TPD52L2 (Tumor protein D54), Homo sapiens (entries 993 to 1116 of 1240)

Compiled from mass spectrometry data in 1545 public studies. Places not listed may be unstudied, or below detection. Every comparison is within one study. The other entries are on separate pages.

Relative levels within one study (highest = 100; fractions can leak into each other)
fractions of neural stem cells: cytosol 100, whole 91, nucleus 21
MOLM-16 cells 100, NOMO-1 cells 60, K562 cells 47
fractions of HEK293T cells: REEP5-positive ER membrane vesicles 100, microsomes 51, whole 39
fractions of HEK293T cells: microsomes 100, SEC61b-positive ER membrane vesicles 88, whole 47

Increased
human A673 Ewing sarcoma cells with doxycycline-inducible EWSR1-FLI1 shRNA; doxycycline-induced EWSR1-FLI1 knockdown vs untreated: 2.3-fold (n=3)
human acute myeloid leukaemia cells; TGS1 knockdown vs control shRNA: 1.5-fold (n=3)
ascending colon biopsies from pediatric patients; ulcerative colitis affected area vs control: 2.2-fold (n=30)
chromatin fraction of human BLaER1 cells; 24 h after induction vs uninduced, both DMSO vehicle: 3.2-fold (n=3)
blood plasma fractions of elderly patients after depletion of abundant proteins; activated platelet-rich plasma vs platelet-poor plasma: 3-fold (n=32)
human bone marrow reticulocytes vs human circulating reticulocytes isolated from peripheral blood; bone marrow (immature) reticulocytes vs circulating reticulocytes: 3.2-fold (n=4)
extracellular vesicles released by primary human brain microvascular endothelial cells grown in culture; 50 µM morphine (24 h) vs untreated: 1.7-fold (n=3)
human Calu-3 cells; SARS-CoV-2 infection (24 h) vs mock: 1.5-fold (n=3)
engineered cardiac microtissues from human embryonic stem cell-derived cardiomyocytes and fibroblasts; hESC-macrophage engraftment vs no macrophages, day 3: 2.1-fold (n=7)
engineered cardiac microtissues from human embryonic stem cell-derived cardiomyocytes and fibroblasts; hESC-macrophage engraftment vs no macrophages, day 14: 1.5-fold (n=9)
cerebrospinal fluid from human patients; subarachnoid hemorrhage vs control: 1.8-fold (n=4)
human HEK293 cells; MRPS31 knockout vs wild type: 2.4-fold (n=4)
mitochondria isolated from human HEK293 cells; YME1L siRNA vs control siRNA, in wild type: 1.9-fold (n=3)
mitoplasts from human HEK293 cells; ATPAF1, ATPAF2 and FMC1 triple knockout vs wild type: 1.6-fold (n=2)
human HEK293T cells; MARCHF6 knockout vs non-targeting control: 1.5-fold (n=3)
human induced pluripotent stem cells undergoing hepatogenic differentiation; day 20 of HC3X differentiation vs day 0 undifferentiated: 1.6-fold (n=4)
immature hepatocytes (day 16 of differentiation) derived from human embryonic stem cells; HNF4A DNA-binding domain deletion vs wild type, at day 16: 1.7-fold (n=4)
human HL-60 cells; ATRA (10 µM, 72 h) vs no ATRA, wild type: 1.6-fold (n=2)
human HT-1080 cells; PSTK knockout vs wild type: 1.5-fold (n=5)
human HT-29 colorectal adenocarcinoma cells; 25 µM mitragynine (24 h) vs DMSO vehicle: 1.6-fold (n=5)
human hTERT RPE-1 retinal pigment epithelial cells; ionizing radiation-induced senescence vs proliferating cells: 1.8-fold (n=4)
polysomes isolated from human Huh7 cells; poliovirus (3 h) vs mock: 33-fold (n=3)
polysomes isolated from human Huh7 cells; poliovirus (4 h) vs mock: 29-fold (n=3)
NP-40-insoluble fraction of human IMR90 lung fibroblasts; replicative senescent vs proliferative: 1.6-fold (n=4)
proliferative early-passage human IMR90 lung fibroblasts; Inflachromene (5 days) vs untreated: 1.7-fold (n=3)
human H9 embryonic stem cell-derived induced neurons at day 20 of differentiation; ATG12 knockout vs wild type: 1.4-fold (n=4)
human iPSC-derived endothelial cells vs human induced pluripotent stem cells; iPSC-derived endothelial cells (day 21) vs undifferentiated iPSCs: 2.1-fold (n=3)
human induced pluripotent stem cells differentiated into keratinocytes in culture; day 17 of differentiation vs day 0: 1.6-fold (n=5)
human KOLF2.1J iPSCs differentiated into neurons in culture; day 7 of neuronal differentiation vs undifferentiated iPSCs: 4.2-fold (n=5)
human KOLF2.1J iPSCs differentiated into neurons in culture; day 10 of neuronal differentiation vs undifferentiated iPSCs: 10-fold (n=5)
human KOLF2.1J iPSCs differentiated into neurons in culture; day 14 of neuronal differentiation vs undifferentiated iPSCs: 13-fold (n=5)
human KOLF2.1J iPSCs differentiated into neurons in culture; day 21 of neuronal differentiation vs undifferentiated iPSCs: 12-fold (n=5)
human KOLF2.1J iPSCs differentiated into neurons in culture; day 28 of neuronal differentiation vs undifferentiated iPSCs: 12-fold (n=5)
human K029A melanoma cells; chronic BRAF-inhibitor resistant vs parental, both DMSO-treated: 1.8-fold (n=3)
liver tissue from patients with hepatocellular carcinoma; hepatocellular carcinoma tumor vs adjacent non-tumor tissue: 1.5-fold (n=124)
liver tissue of hepatocellular carcinoma patients; hepatocellular carcinoma tumor vs matched adjacent non-tumor tissue: 1.9-fold (n=8)
formalin-fixed paraffin-embedded liver tissue from patients with hepatocellular carcinoma; lymphocyte-rich hepatocellular carcinoma vs adjacent normal tissue: 2.9-fold (n=13)
immune cell-depleted cell pellets (tumor, hepatocyte and stromal cells) from liver tissue of patients with hepatocellular carcinoma; hepatocellular carcinoma tumor vs adjacent non-tumorous liver: 2.8-fold (n=29)
monocyte-derived myeloid cells from healthy human blood donors vs monocytes from healthy human blood donors; M2 macrophages vs monocytes: 2.1-fold (n=3)
human MCF10A cells; TGF-β1 (10 days) vs untreated: 1.4-fold (n=2)
human MDA-MB-231 breast cancer cells; palbociclib (7 days) vs DMSO, in serum-containing medium: 1.4-fold (n=2)
human MDA-MB-231 breast cancer cells; palbociclib (7 days) vs DMSO, serum-free medium for the last 24 h: 1.7-fold (n=3)
serum-free culture medium of human MDA-MB-231 breast cancer cells; palbociclib (7 days) vs DMSO: 1.8-fold (n=3)
WHO grade I meningioma tumour tissue from patients; formalin-fixed paraffin-embedded vs fresh frozen preservation: 1.5-fold (n=8)
human MO3.13 oligodendroglial cell line; PMA (96 h) vs untreated: 1.6-fold (n=3)
extracellular vesicles secreted by human MOLM-14 acute myeloid leukemia cells; 100 nM crenolanib vs DMSO control: 1.6-fold (n=3)
extracellular vesicles secreted by human MOLM-14 acute myeloid leukemia cells; 10 nM crenolanib plus 50 nM HPI-1 vs DMSO control: 1.4-fold (n=3)
primary human monocyte-derived macrophages differentiated in vitro from blood CD14+ monocytes; M2a (M-CSF, then IL-4 and IL-13) vs M1 (GM-CSF, then LPS and IFN-γ): 3.4-fold (n=4)
formalin-fixed paraffin-embedded pancreas tissue from people; pancreatic ductal adenocarcinoma vs normal: 1.7-fold (n=9)
pancreatic cells differentiated in vitro from human embryonic stem cell line HUES8; day 59 duct-like organoids vs day 13 pancreatic progenitors: 1.4-fold (n=3)
human PaTu-8902 pancreatic cancer cells; 5 uM brequinar (7 days) vs DMSO: 1.5-fold (n=3)
human POE Ewing sarcoma cells with doxycycline-inducible EWSR1-FLI1 shRNA; doxycycline-induced EWSR1-FLI1 knockdown vs untreated: 1.6-fold (n=3)
primary proximal tubular epithelial cells cultured from human kidney; hypoxia (1% O2, 24 h) vs normoxia (20% O2, 24 h): 1.4-fold (n=3)
primary human retinal endothelial cells; miR-143 mimic vs scrambled control miRNA: 2.2-fold (n=4)
human SH-SY5Y neuroblastoma cells; differentiation for 10 days vs undifferentiated, wild type: 1.6-fold (n=3)
human SKOV3-IP1 ovarian cancer cells; 500 nM decitabine vs untreated: 1.9-fold (n=3)
human SUM159 breast cancer cells; MZ1-resistant vs parental: 1.8-fold (n=4)
PMA-differentiated human THP-1 macrophages vs human THP-1 cells; PMA-differentiated M0 macrophages vs undifferentiated THP-1 monocytes: 2.2-fold (n=3)
human U251 glioblastoma cells under continuous temozolomide treatment; temozolomide for 6 days vs untreated: 1.6-fold (n=5)
extracellular vesicles from human U266 multiple myeloma cells vs extracellular vesicles from human MM.1s multiple myeloma cells; U266 EVs vs MM.1s EVs: 3.1-fold (n=3)
tissue-engineered human veins; reconditioning with whole blood vs decellularized: 1.8-fold (n=15)

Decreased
human 22Rv1 prostate cancer cells vs human RWPE-1 benign prostate epithelial cells; 22Rv1 prostate cancer cells vs benign RWPE-1 cells, both in MEM: 2.6-fold (n=3)
human A549 lung carcinoma cells (lysate); actinomycin D + nutlin-3a vs untreated: 2.8-fold (n=3)
primary B cells isolated from human peripheral blood and cultured; EBV infection (2 days) vs uninfected: 1.4-fold (n=3)
primary B cells isolated from human peripheral blood and cultured; EBV infection (4 days) vs uninfected: 1.7-fold (n=3)
primary B cells isolated from human peripheral blood and cultured; EBV infection (7 days) vs uninfected: 1.6-fold (n=3)
primary B cells isolated from human peripheral blood and cultured; EBV infection (14 days) vs uninfected: 1.6-fold (n=3)
primary B cells isolated from human peripheral blood and cultured; EBV infection (28 days) vs uninfected: 1.7-fold (n=3)
human bone marrow-derived mesenchymal stromal cells expanded in culture; adipogenic differentiation (14 days) vs undifferentiated: 2.5-fold (n=5)
brain microvessels isolated from post-mortem human cortex; development group (neonates and infants) vs children and adults: 2-fold (n=10)
10-week cortical organoids differentiated from human induced pluripotent stem cells vs human induced pluripotent stem cells (UCLiOO017-A-1 line); cortical organoids (IDMA medium) vs undifferentiated iPSCs: 2.4-fold (n=3)
10-week cortical organoids differentiated from human induced pluripotent stem cells vs human induced pluripotent stem cells (UCLiOO017-A-1 line); cortical organoids (BrainPhys medium) vs undifferentiated iPSCs: 3-fold (n=3)
human neocortex-derived neuroepithelial stem cell cultures; 30 days of differentiation vs undifferentiated stem cells: 2.7-fold (n=3)
human neocortex-derived neuroepithelial stem cell cultures; 60 days of differentiation vs undifferentiated stem cells: 2.6-fold (n=3)
human neocortex-derived neuroepithelial stem cell cultures; 90 days of differentiation vs undifferentiated stem cells: 2.3-fold (n=3)
adipocytes differentiated in culture from stromal vascular fraction cells of human subcutaneous adipose tissue; rosiglitazone vs solvent control: 1.6-fold (n=7)
human HEK293T cells; MG132 vs DMSO in complete medium: 2.1-fold (n=4)
human hematopoietic stem cells cultured ex vivo; day 11 vs day 7 of culture: 1.6-fold (n=4)
human HT-1080 fibrosarcoma cells; miR-940 overexpression vs control pre-miR transfection: 1.5-fold (n=4)
human HT-1080 fibrosarcoma cells; RSL3 vs vehicle (DMSO): 1.6-fold (n=3)
human hiPSC-derived Ngn2-induced neurons vs human hiPSCs; Ngn2-induced neurons (18 days) vs hiPSCs: 1.5-fold (n=2)
H9 human embryonic stem cells differentiating into induced neurons by NGN2 induction; day 2 vs day 0 of neuronal differentiation: 1.6-fold (n=2)
H9 human embryonic stem cells differentiating into induced neurons by NGN2 induction; day 4 vs day 0 of neuronal differentiation: 1.6-fold (n=2)
H9 human embryonic stem cells differentiating into induced neurons by NGN2 induction; day 6 vs day 0 of neuronal differentiation: 1.6-fold (n=2)
H9 human embryonic stem cells differentiating into induced neurons by NGN2 induction; day 8 vs day 0 of neuronal differentiation: 1.5-fold (n=2); this study has 2 more such comparisons
human iPSC-derived cells carrying doxycycline-inducible NGN2, cultured feeder-free; day 14 of neuronal induction vs undifferentiated iPSCs: 1.9-fold (n=3)
human induced pluripotent stem cells 201B7 vs human dermal fibroblasts HDF1388 in culture; iPSC 201B7 vs parental dermal fibroblasts: 6.1-fold (n=3)
infrarenal abdominal aorta tissue from human adults; aneurysm tissue without thrombus vs control aorta: 2-fold (n=5)
macrophages differentiated from human induced pluripotent stem cells; IFNγ plus LPS (48 h) vs untreated: 1.8-fold (n=3)
macrophages differentiated from human induced pluripotent stem cells; IFNγ plus LPS vs IL-4 (48 h): 1.6-fold (n=3)
human Ff-I01 iPSCs differentiated into hepatocyte-like cells in 2D culture; day 7 of differentiation vs day 0 iPSCs: 1.6-fold (n=3)
lysosomes isolated by Lyso-IP from human K562 CRISPRi cells (total lysosomal extract); ATP6V1E1 knockdown vs non-targeting control: 1.6-fold (n=3)
immortalized human KM155C25 skeletal muscle satellite cells; differentiation day 2 (48 h) vs proliferating myoblasts (day -1): 1.3-fold (n=3)
immortalized human KM155C25 skeletal muscle satellite cells; differentiation day 3 (72 h) vs proliferating myoblasts (day -1): 1.3-fold (n=3)
human LNCaP prostate cancer cells vs human RWPE-1 benign prostate epithelial cells; LNCaP prostate cancer cells vs benign RWPE-1 cells, both in MEM: 1.8-fold (n=3)
early-stage non-small cell lung cancer tumours; large cell neuroendocrine carcinoma vs adenocarcinoma: 1.3-fold (n=10)
human MCF-7 breast cancer cells FACS-sorted from 3D spheroids; co-culture with neural progenitor cells vs spheroids alone: 1.9-fold (n=4)
human MCF7 breast cancer cells; STARD7 shRNA knockdown vs control shRNA: 1.6-fold (n=3)
surface proteins of human monocyte-derived macrophages differentiated in culture from CD14+ blood monocytes; interferon gamma (M1 polarisation) vs M-CSF-only control: 2.2-fold (n=2)
surface proteins of human monocyte-derived macrophages differentiated in culture from CD14+ blood monocytes; interleukin-4 (M2a polarisation) vs M-CSF-only control: 2.5-fold (n=2)
in vitro polarized macrophages derived from blood monocytes of healthy donors; M1 polarization (LPS + IFN-gamma) vs M2 polarization (IL-4 + IL-13): 1.8-fold (n=3)
human RC-K8 lymphoma cell clones; ZNF217 knockout vs wild type: 1.5-fold (n=4)
human RD-ES Ewing sarcoma cells with doxycycline-inducible EWSR1-FLI1 shRNA; doxycycline-induced EWSR1-FLI1 knockdown vs untreated: 2.2-fold (n=3)
human ReNcell neural stem cells differentiated into neurons; day 8 vs day 0 of neuronal induction, 3D culture: 1.4-fold (n=2)
human ReNcell neural stem cells differentiated into neurons; day 18 vs day 0 of neuronal induction, 3D culture: 2-fold (n=2)
human SH-SY5Y neuroblastoma cells; differentiated vs undifferentiated, wild type: 1.5-fold (n=3)
skin tape strips from adults with moderate-to-severe atopic dermatitis, abrocitinib arm; abrocitinib 4 weeks vs before treatment, lesional skin: 1.7-fold (n=11)
sonicate fluid from arthroplasty components removed at revision surgery from people; periprosthetic joint infection vs non-infectious arthroplasty failure: 3.7-fold (n=24)
laser-microdissected grey matter of temporal cortex from human post-mortem brain; semantic dementia vs non-demented controls: 1.5-fold (n=22)

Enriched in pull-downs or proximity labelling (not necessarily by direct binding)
streptavidin pull-downs from human 16HBE bronchial epithelial cells; CAR-BirA BioID vs control construct: quantified only in CAR-BirA (n=4)
streptavidin pull-downs from human A2780 ovarian cancer cells expressing mycBirA*; mycBirA*-Rab11a vs mycBirA* alone: 8.7-fold (n=4)
streptavidin pull-downs from human A2780 ovarian cancer cells expressing mycBirA*; mycBirA*-Rab25 vs mycBirA* alone: 7.8-fold (n=4)
anti-HA immunoprecipitates from human ARPE19 cells with doxycycline-inducible CLN3-HA; CLN3-HA pull-down in complete medium vs control pull-down: quantified only in CLN3 basal (n=3)
anti-HA immunoprecipitates from human ARPE19 cells with doxycycline-inducible CLN3-HA; CLN3-HA pull-down under starvation vs control pull-down: quantified only in CLN3 starved (n=3)
human cerebrospinal fluid peptides in the flow-through of mixed-mode anion exchange glycopeptide enrichment; nanoparticle set B enrichment vs no nanoparticles: 4.6-fold (n=2)
GFP-nanobody pull-downs from human endothelial cells expressing mEGFP-tagged proteins; mEGFP-STXBP5 VAMP-like domain pull-down vs mEGFP alone: quantified only in VLD pull-down (n=3)
immunoprecipitates from DSP-crosslinked human HCT116 cells; anti-Protrudin immunoprecipitation vs no-antibody control: 2.3-fold (n=3)
streptavidin pull-downs of biotinylated proteins from human HEK293 Flp-In T-REx cells expressing FLAG-TurboID constructs; RNPS1 C-terminal deletion-TurboID vs NLS-TurboID control: quantified only in RNPS1 DelC (n=4)
streptavidin pull-downs of biotinylated proteins from human HEK293 cells; TurboID-CFTR WT pull-down vs non-transfected cells: quantified only in TurboID-CFTR WT (n=4)
APEX2 proximity-labelling streptavidin pull-downs from human HEK293 Flp-In T-REx cells; APEX2-ULK1 vs APEX2 alone, both with non-targeting siRNA: 5.5-fold (n=3)